Title: DnaJ heat shock protein family (Hsp40) member C13 (DNAJC13) in Chlorocebus sabaeus

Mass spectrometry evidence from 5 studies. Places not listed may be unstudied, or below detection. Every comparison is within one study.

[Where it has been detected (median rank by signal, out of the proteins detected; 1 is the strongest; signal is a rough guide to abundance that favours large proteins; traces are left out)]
* Vero E6 cells  no. 240 of 5100 (2 studies, 230 to 250)
* Vero E6 cells (Chlorocebus sabaeus with Severe acute respiratory syndrome coronavirus 2)  no. 760 of 4300 (4 studies, 240 to 1400)
* COS-7 cells  no. 2900 of 7900 (1 study)